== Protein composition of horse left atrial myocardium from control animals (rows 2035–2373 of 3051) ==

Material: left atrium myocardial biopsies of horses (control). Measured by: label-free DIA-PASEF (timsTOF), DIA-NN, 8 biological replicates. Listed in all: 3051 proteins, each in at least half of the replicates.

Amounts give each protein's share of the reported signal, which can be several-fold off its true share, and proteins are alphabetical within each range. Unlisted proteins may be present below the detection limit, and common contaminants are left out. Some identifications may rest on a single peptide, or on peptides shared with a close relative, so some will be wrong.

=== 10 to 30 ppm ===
Symbol	Description
A0A3Q2KW46	Ferritin
A0A9L0R0X0	WD repeat domain 45B
A0A9L0RYQ4	Serpin domain-containing protein
A0A9L0S187	Ig-like domain-containing protein
AACS	Isoform of A0A9L0S2F9, Acetoacetyl-CoA synthetase
ABCA8	Isoform of F7D8B7, ATP binding cassette subfamily A member 8
ABCB10	ATP binding cassette subfamily B member 10
ABCB7	Isoform of F7D6Y8, ATP binding cassette subfamily B member 7
ABCB8	Isoform of A0A3Q2HRH4, ATP binding cassette subfamily B member 8
ACOX3	Acyl-coenzyme A oxidase
ACSL4	Acyl-CoA synthetase long chain family member 4
ACTR10	Actin related protein 10
ADD3	Isoform of A0A9L0T0N0, Adducin 3
AFDN	Isoform of A0A3Q2L1F7, Afadin, adherens junction formation factor
AGPS	Isoform of A0A9L0TT61, Alkylglycerone-phosphate synthase
ALCAM	Isoform of A0A9L0TGI1, Activated leukocyte cell adhesion molecule
ALDH1L2	Isoform of F6YQB7, Aldehyde dehydrogenase 1 family member L2
ANK1	Isoform of A0A3Q2H0W2, Ankyrin 1
ANKRD1	Isoform of A0A3Q2HCU4, Ankyrin repeat domain 1
AP2A1	AP-2 complex subunit alpha
AP2A2	Isoform of A0A9L0R5S8, Adaptor related protein complex 2 subunit alpha 2
AP2M1	Isoform of A0A5F5PGP7, AP-2 complex subunit mu
AP2S1	Isoform of F6W1S9, AP complex subunit sigma
ARCN1	Isoform of A0A5F5PT82, Coatomer subunit delta
ARF6	ADP-ribosylation factor 6
ARPC5	Isoform of F7B570, Actin-related protein 2/3 complex subunit 5
ASAH1	Isoform of F7BXK6, ceramidase
ATAD1	Isoform of A0A9L0SYX6, ATPase family AAA domain containing 1
ATG7	Isoform of A0A3Q2LU36, Ubiquitin-like modifier-activating enzyme ATG7
ATPAF1	Isoform of A0A9L0T6G4, ATP synthase mitochondrial F1 complex assembly factor 1
ATXN2	Ataxin 2
B3GLCT	Isoform of A0A5F5Q449, Beta 3-glucosyltransferase
BCAP31	B-cell receptor-associated protein
BCL2L13	Isoform of F6QLG3, BCL2 like 13
BCS1L	Isoform of A0A9L0S3Y5, BCS1 homolog, ubiquinol-cytochrome c reductase complex chaperone
BLTP3A	UHRF1 binding protein 1
BOLA3	BolA family member 3
BORCS7	Uncharacterized protein
BSDC1	Isoform of A0A9L0R7X2, BSD domain containing 1
BSG	Basigin
BUB3	Isoform of A0A9L0RDL4, BUB3 mitotic checkpoint protein
BVES	Blood vessel epicardial substance
C1QC	Adiponectin B
C1R	Isoform of F6Z5L1, Complement C1r
CAPZA2	F-actin-capping protein subunit alpha-2
CBFB	Isoform of A0A9L0TSZ6, Core-binding factor subunit beta
CBX5	Chromobox 5
CCAR2	Cell cycle and apoptosis regulator 2
CCDC113	Coiled-coil domain containing 113
CCDC13	Isoform of A0A3Q2I488, Coiled-coil domain containing 13
CCDC25	Isoform of A0A9L0RNQ9, Coiled-coil domain-containing protein 25
CCDC43	Coiled-coil domain containing 43
CD151	Tetraspanin
CD74	CD74 molecule
CFP	Isoform of F6SP74, Complement factor properdin
CHCHD2	Isoform of F7DBR8, Coiled-coil-helix-coiled-coil-helix domain containing 2
CHL1	Cell adhesion molecule L1 like
CHMP3	Isoform of A0A9L0TRC0, Charged multivesicular body protein 3
CHMP4B	Charged multivesicular body protein 4B
CLNS1A	Isoform of A0A9L0RRB2, Chloride nucleotide-sensitive channel 1A
CLPB	Isoform of A0A5F5Q008, Caseinolytic mitochondrial matrix peptidase chaperone subunit B
CLPX	Isoform of F7DUG8, Caseinolytic mitochondrial matrix peptidase chaperone subunit X
CLTA	Isoform of A0A5F5PEW2, Clathrin light chain A
CNP	2',3'-cyclic-nucleotide 3'-phosphodiesterase
COMTD1	Isoform of A0A9L0RNK8, Catechol-O-methyltransferase domain containing 1
COPB2	Coatomer subunit beta'
COPS7A	Isoform of A0A9L0TN78, COP9 signalosome subunit 7A
CORO1C	Coronin
CPN2	Carboxypeptidase N subunit 2
CPVL	Carboxypeptidase vitellogenic like
CSAD	Cysteine sulfinic acid decarboxylase
CSNK1A1	Isoform of F6SHV6, Casein kinase 1 alpha 1
CSPG4	Isoform of F6T201, Chondroitin sulfate proteoglycan 4
CTBP2	C-terminal binding protein 2
CTNNB1	Isoform of F7DDS3, Catenin beta 1
CTPS1	Isoform of A0A9L0RBM7, CTP synthase
CTTNBP2NL	Isoform of A0A9L0RYZ0, CTTNBP2 N-terminal like
CUL2	Isoform of A0A9L0TEB6, Cullin 2
CUL4A	Cullin 4A
CUL5	Cullin 5
CYBRD1	Cytochrome b reductase 1
DCK	Isoform of F6X3X8, Deoxycytidine kinase
DCPS	Isoform of F6RH25, Decapping enzyme, scavenger
DDX19A	DEAD-box helicase 19A
DDX3X	RNA helicase
DENR	Density-regulated protein
DLG1	Isoform of A0A3Q2I4R1, Discs large MAGUK scaffold protein 1
DNAJA1	Isoform of A0A9L0TLS7, DnaJ heat shock protein family (Hsp40) member A1
DNAJA4	DnaJ heat shock protein family (Hsp40) member A4
DNAJC11	Isoform of A0A3Q2H4J2, DnaJ heat shock protein family (Hsp40) member C11
DNM1L	Isoform of A0A5F5PND8, Dynamin 1 like
DOCK7	Isoform of A0A5F5Q138, Dedicator of cytokinesis 7
DPP8	Dipeptidyl peptidase 8
DPP9	Isoform of A0A3Q2LDE0, Dipeptidyl peptidase 9
DRA	MHC class II DR alpha chain
DRB	MHC class II DR-beta chain
DSC1	Isoform of A0A9L0R9K9, Desmocollin 1
DYNC1LI2	Isoform of A0A9L0RYK1, Dynein light intermediate chain
ECI2	Enoyl-CoA delta isomerase 2
EEF2K	Isoform of F6T489, Eukaryotic elongation factor 2 kinase
EEFSEC	Isoform of F6XR35, Eukaryotic elongation factor, selenocysteine-tRNA specific
EFHC2	Isoform of A0A3Q2IC36, EF-hand domain containing 2
EIF1AX	Isoform of A0A5F5Q387, Eukaryotic translation initiation factor 4C
EIF2A	Isoform of F6PZJ0, Eukaryotic translation initiation factor 2A
EIF2AK1	Isoform of F7DLX9, Eukaryotic translation initiation factor 2 alpha kinase 1
EIF2S2	Uncharacterized protein
EIF4A3	Eukaryotic translation initiation factor 4A3
ENAH	Isoform of A0A3Q2KVA7, ENAH actin regulator
EOGT	EGF domain specific O-linked N-acetylglucosamine transferase
EPB41L1	Erythrocyte membrane protein band 4.1 like 1
EPS15L1	Epidermal growth factor receptor pathway substrate 15 like 1
ERI3	Isoform of F7C592, ERI1 exoribonuclease family member 3
F6VZR0	Galectin
FBXO6	Isoform of A0A9L0RMI6, F-box protein 6
FDXR	NADPH:adrenodoxin oxidoreductase, mitochondrial
FKBP7	peptidylprolyl isomerase
FLOT1	Flotillin
FMC1	Uncharacterized protein
FUCA1	Alpha-L-fucosidase
FXR2	Isoform of A0A9L0S6B9, FMR1 autosomal homolog 2
G3BP1	Isoform of A0A9L0RQY4, G3BP stress granule assembly factor 1
GABARAPL2	Isoform of A0A9L0S8G4, GABA type A receptor associated protein like 2
GBA1	Isoform of F6WDY8, Glucosylceramidase
GCHFR	GTP cyclohydrolase I feedback regulator
GFPT2	glutamine--fructose-6-phosphate transaminase (isomerizing)
GNB4	Isoform of A0A9L0R977, G protein subunit beta 4
GPD2	Isoform of A0A9L0TKA5, Glycerol-3-phosphate dehydrogenase
GSTA3	Glutathione S-transferase
HABP2	Hyaluronan binding protein 2
HDLBP	High density lipoprotein binding protein
HERC4	Isoform of F6QI34, HECT and RLD domain containing E3 ubiquitin protein ligase 4
HEXB	Isoform of F6VE62, Hexosaminidase subunit beta
HMGCS1	Isoform of A0A9L0R3B1, Hydroxymethylglutaryl-CoA synthase
HMGN2	Uncharacterized protein
HSPH1	Heat shock protein family H (Hsp110) member 1
HTATSF1	Isoform of F6Z4L0, HIV-1 Tat specific factor 1
HTRA2	Isoform of A0A9L0SD65, HtrA serine peptidase 2
IGF1	Insulin-like growth factor 1
IGFBP7	Insulin like growth factor binding protein 7
IST1	Isoform of A0A9L0RKD3, IST1 homolog
ITGA1	Integrin subunit alpha 1
IVNS1ABP	Influenza virus NS1A binding protein
JMJD6	Isoform of A0A5F5PP77, Jumonji domain containing 6, arginine demethylase and lysine hydroxylase
JMJD7	Isoform of A0A3Q2LJZ4, Phospholipase A2, group IVB (cytosolic)
KLC4	Isoform of A0A9L0SUP8, Kinesin light chain
KMT2D	Isoform of A0A9L0RW12, [histone H3]-lysine(4) N-methyltransferase
LARS1	Isoform of A0A9L0TVJ4, leucine--tRNA ligase
LGMN	Isoform of F6QSX9, Legumain
LIMS2	LIM zinc finger domain containing 2
LIPT2	Putative lipoyltransferase 2, mitochondrial
LOC100054282	Isoform of F6Z5Z4, Peptidyl-prolyl cis-trans isomerase E
LOC100054688	Isoform of A0A9L0RKU6, Xanthine dehydrogenase/oxidase
LOC100058771	Galectin
LOC100060815	Isoform of A0A5F5PIA9, Sushi domain-containing protein
LOC100068926	Globin B1
LOC100070616	NADP-dependent oxidoreductase domain-containing protein
LOC106781327	Isoform of A0A9L0T441, Equ c 2 allergen
LRRFIP1	Isoform of F6YGR4, LRR binding FLII interacting protein 1
MAGIX	Isoform of A0A9L0R7T8, MAGI family member, X-linked
MAP1A	Microtubule associated protein 1A
MAP1B	Microtubule associated protein 1B
MAPK9	Isoform of A0A9L0TTG2, Stress-activated protein kinase JNK
MAPKAPK2	Isoform of F6X3P7, non-specific serine/threonine protein kinase
MAPRE2	Isoform of A0A9L0S1G0, Microtubule associated protein RP/EB family member 2
MAVS	Isoform of A0A3Q2ICL5, Mitochondrial antiviral signaling protein
MCRIP1	Isoform of F6RPY6, MAPK regulated corepressor interacting protein 1
MDP1	Isoform of F7AA29, Magnesium dependent phosphatase 1
MLST8	Isoform of H9GZU5, MTOR associated protein, LST8 homolog
MOB4	MOB family member 4, phocein
MPV17	Isoform of A0A3Q2IEN4, Mitochondrial inner membrane protein MPV17
MRPL17	Large ribosomal subunit protein bL17m
MRPL18	Mitochondrial ribosomal protein L18
MRPL22	Isoform of F6QBM1, Large ribosomal subunit protein uL22m
MRPL30	Isoform of A0A9L0T6I3, Mitochondrial ribosomal protein L30
MRPL32	Mitochondrial ribosomal protein L32
MRPL33	Isoform of A0A9L0RX38, Large ribosomal subunit protein bL33m
MRPL35	Large ribosomal subunit protein bL35m
MRPL41	Mitochondrial ribosomal protein L41
MRPL44	Isoform of A0A3Q2HET1, Large ribosomal subunit protein mL44
MRPL48	Isoform of A0A9L0SIA4, Mitochondrial ribosomal protein L48
MRPL57	Mitochondrial ribosomal protein L57
MRPS23	Mitochondrial ribosomal protein S23
MSH6	Isoform of A0A3Q2ID12, DNA mismatch repair protein
MTAP	S-methyl-5'-thioadenosine phosphorylase
MTCH1	Mitochondrial carrier 1
MTDH	Isoform of F6ZU62, Metadherin
MTR	Isoform of F7A7C7, 5-methyltetrahydrofolate-homocysteine methyltransferase
MYH3	Isoform of F6SUC3, Myosin heavy chain 3
MYOT	Isoform of A0A9L0SLA5, Myotilin
MYPN	Myopalladin
NAP1L1	Isoform of A0A3Q2HB79, Nucleosome assembly protein 1 like 1
NCALD	Neurocalcin delta
NCAM1	Isoform of F7E1B4, Neural cell adhesion molecule 1
NDUFAF3	NADH dehydrogenase [ubiquinone] 1 alpha subcomplex assembly factor 3
NDUFAF4	NADH dehydrogenase [ubiquinone] 1 alpha subcomplex assembly factor 4
NDUFAF7	NADH:ubiquinone oxidoreductase complex assembly factor 7
NIBAN1	Isoform of A0A9L0THA7, Niban apoptosis regulator 1
NLRX1	Isoform of F6UGN9, NLR family member X1
NMRAL1	Isoform of A0A9L0TSD8, NmrA like redox sensor 1
NRDC	Isoform of A0A9L0S5G7, Nardilysin convertase
NSUN2	Isoform of F6X1V6, tRNA (cytosine(34)-C(5))-methyltransferase
NT5C3A	Isoform of F6U9S9, 5'-nucleotidase, cytosolic IIIA
NUBP1	Isoform of F6T7P0, Cytosolic Fe-S cluster assembly factor NUBP1
NUBPL	Isoform of A0A9L0TPR5, NUBP iron-sulfur cluster assembly factor, mitochondrial
NUDT13	Nudix hydrolase 13
NUDT21	Nudix hydrolase 21
OBSL1	Isoform of A0A3Q2LDX3, Obscurin like cytoskeletal adaptor 1
OPTN	Optineurin
PABPN1	Poly(A) binding protein nuclear 1
PAK2	Isoform of F6W0E0, P21 (RAC1) activated kinase 2
PAM16	Presequence translocase associated motor 16
PARVA	Parvin alpha
PBLD	Phenazine biosynthesis like protein domain containing
PC	Pyruvate carboxylase
PCK2	Isoform of A0A3Q2HYF0, phosphoenolpyruvate carboxykinase (GTP)
PDCD6	Programmed cell death 6
PDCD6IP	Programmed cell death 6 interacting protein
PDGFRB	Isoform of F6Q748, Platelet-derived growth factor receptor beta
PDLIM2	PDZ and LIM domain 2
PDLIM4	Isoform of A0A3Q2H7C0, PDZ and LIM domain 4
PGRMC2	Progesterone receptor membrane component 2
PHACTR3	Phosphatase and actin regulator
PHLDB2	Isoform of A0A3Q2HNL8, Pleckstrin homology like domain family B member 2
PI16	Peptidase inhibitor 16
PKIA	cAMP-dependent protein kinase inhibitor alpha
PLXNB2	Plexin B2
POSTN	Isoform of F6Y0G5, Periostin
PPIP5K2	Inositol hexakisphosphate and diphosphoinositol-pentakisphosphate kinase
PPM1E	Isoform of F6TCY7, Protein phosphatase, Mg2+/Mn2+ dependent 1E
PPP1R12B	Protein phosphatase 1 regulatory subunit
PPP1R12C	Protein phosphatase 1 regulatory subunit 12C
PPP3CB	Serine/threonine-protein phosphatase
PPP6C	Isoform of F6VRC2, Serine/threonine-protein phosphatase
PRAM1	PML-RARA regulated adaptor molecule 1
PRKAG2	Isoform of F6SMN4, Protein kinase AMP-activated non-catalytic subunit gamma 2
PRKG1	cGMP-dependent protein kinase
PROCR	Isoform of F6WIE7, Protein C receptor
PRRC1	Proline rich coiled-coil 1
PRSS53	Isoform of F6PZD1, vitamin-K-epoxide reductase (warfarin-sensitive)
PSPC1	Paraspeckle component 1
PTGIS	Prostaglandin I2 synthase
PURB	Isoform of A0A9L0SWZ6, Purine rich element binding protein B
PYCR3	Pyrroline-5-carboxylate reductase
RAB14	Isoform of A0A9L0S7M8, Ras-related protein Rab-14
RAB22A	RAB22A, member RAS onco family
RABEP1	Isoform of A0A9L0TQ99, Rabaptin, RAB GTPase binding effector protein 1
RALB	Isoform of A0A9L0TDR8, RAS like proto-onco B
RANBP3	Isoform of A0A3Q2H7Y4, RAN binding protein 3
RARS2	Isoform of A0A9L0RJV4, arginine--tRNA ligase
RBM14	Isoform of A0A9L0SZX2, RNA binding motif protein 14
RBMX	RNA binding motif protein X-linked
RDH13	Isoform of F6VQ31, Retinol dehydrogenase 13
REELD1	Isoform of A0A9L0TNH3, Reeler domain containing 1
RPL13	Isoform of A0A9L0SII4, 60S ribosomal protein L13
RPL13A	Isoform of A0A9L0SLN1, Ribosomal protein L13a
RPL29	Isoform of A0A9L0T1H1, Ribosomal protein L29
RPL38	Isoform of A0A9L0RY69, Ribosomal protein L38
RPL8	Isoform of A0A3Q2I3Z7, Large ribosomal subunit protein uL2
RPL9	Isoform of A0A9L0RMS9, Large ribosomal subunit protein uL6
RPS15A	40S ribosomal protein S15a
RPS24	Isoform of A0A9L0TTA4, 40S ribosomal protein S24
RRAGA	Ras-related GTP-binding protein
RSU1	Isoform of A0A9L0RFG8, Ras suppressor protein 1
RUVBL2	Isoform of A0A9L0T1I9, RuvB like AAA ATPase 2
SAFB	Scaffold attachment factor B
SARNP	Isoform of A0A5F5PZJ1, SAP domain containing ribonucleoprotein
SCARB2	Isoform of A0A3Q2LUF6, Scavenger receptor class B member 2
SCO2	Synthesis of cytochrome C oxidase 2
SEC11A	Isoform of F6TG43, Signal peptidase complex catalytic subunit SEC11
SEC22B	Vesicle-trafficking protein SEC22b
SEC23IP	SEC23 interacting protein
SENP8	SUMO peptidase family member, NEDD8 specific
SF1	Isoform of F6QXS3, Splicing factor 1
SGCA	Isoform of F6ZS51, Sarcoglycan alpha
SGCD	Isoform of A0A9L0R0W5, Sarcoglycan delta
SLAIN2	SLAIN motif family member 2
SLC25A5	Isoform of A0A5F5PQN7, Solute carrier family 25 member 5
SLC45A2	Isoform of A0A9L0RPV4, Solute carrier family 45 member 2
SMYD2	SET and MYND domain containing 2
SNRPB2	Small nuclear ribonucleoprotein polypeptide B2
SNRPC	Isoform of F6ZQ11, U1 small nuclear ribonucleoprotein C
SNRPD2	Small nuclear ribonucleoprotein Sm D2
SNX1	Isoform of A0A9L0SI41, Sorting nexin-1
SNX2	Isoform of A0A9L0TKA0, Sorting nexin-2
SPTB	Isoform of A0A3Q2HTV6, Spectrin beta chain
SRM	Spermidine synthase
STAMBP	Isoform of A0A9L0R114, STAM binding protein
STARD10	Isoform of F6TUB9, StAR related lipid transfer domain containing 10
STAT1	Isoform of A0A9L0RQS9, Signal transducer and activator of transcription 1
STOM	Isoform of F6RA08, Stomatin
STRN	Striatin
STRN3	Striatin 3
SUB1	Isoform of A0A5F5PJ04, Activated RNA polymerase II transcriptional coactivator p15
SUMF2	Isoform of A0A5F5PKF2, Sulfatase modifying factor 2
SURF4	Isoform of A0A9L0SKY1, Surfeit locus protein 4
SYNRG	Isoform of A0A5F5PMV1, Synergin gamma
TANC1	Isoform of A0A3Q2I8M9, Tetratricopeptide repeat, ankyrin repeat and coiled-coil containing 1
TARS3	Isoform of F6QGT2, threonine--tRNA ligase
TBCE	Isoform of A0A9L0RU95, Tubulin folding cofactor E
TCEA2	Transcription elongation factor A2
THNSL2	Isoform of F7AGQ3, Threonine synthase like 2
THTPA	Thiamine-triphosphatase
THUMPD3	Isoform of A0A9L0TJ36, THUMP domain containing 3
THYN1	Thymocyte nuclear protein 1
TIAL1	Isoform of A0A3Q2I6E1, TIA1 cytotoxic granule associated RNA binding protein like 1
TIMM44	Isoform of A0A9L0RWT6, Mitochondrial import inner membrane translocase subunit TIM44
TIMM9	Mitochondrial import inner membrane translocase subunit
TMED4	Transmembrane p24 trafficking protein 4
TMEM11	Transmembrane protein 11
TMEM126A	Isoform of F6RI92, Transmembrane protein 126A
TMPO	Isoform of A0A5F5PV98, Thymopoietin
TOMM40	Isoform of A0A3Q2I9Z0, Translocase of outer mitochondrial membrane 40
TOMM70	Translocase of outer mitochondrial membrane 70
TPR	Isoform of F6Y257, Translocated promoter region, nuclear basket protein
TRA2A	Transformer 2 alpha homolog
TRAPPC6B	Trafficking protein particle complex subunit 6B
TRIP10	Thyroid hormone receptor interactor 10
TRNT1	tRNA nucleotidyl transferase 1
TSR2	Pre-rRNA-processing protein TSR2 homolog
TSSC4	Tumor suppressing subtransferable candidate 4
TUT7	Isoform of A0A3Q2GWX2, Terminal uridylyl transferase 7
TWF2	Twinfilin actin binding protein 2
UBA2	Isoform of A0A3Q2ICQ9, SUMO-activating enzyme subunit 2
UBAP2L	Isoform of F6V7P0, Ubiquitin associated protein 2 like
UBE2H	Isoform of F6TMW7, Ubiquitin conjugating enzyme E2 H
UBE2K	Isoform of A0A9L0RW33, E2 ubiquitin-conjugating enzyme
UBE2M	Ubiquitin conjugating enzyme E2 M
UFSP1	Uncharacterized protein
UPF1	UPF1 RNA helicase and ATPase
URAH	Urate (hydroxyiso-) hydrolase
USP14	Isoform of A0A5F5PED6, Ubiquitin carboxyl-terminal hydrolase 14
VLDLR	Isoform of A0A3Q2LHA8, Very low density lipoprotein receptor
WDFY3	Isoform of F7AYV0, WD repeat and FYVE domain containing 3
WDR26	WD repeat domain 26
WDR37	WD repeat domain 37
WDR45B	WD repeat domain 45B
WDR54	WD repeat domain 54
WDSUB1	Isoform of F6W4M2, WD repeat, sterile alpha motif and U-box domain containing 1
YBX1	Isoform of A0A9L0T6U4, Y-box binding protein 1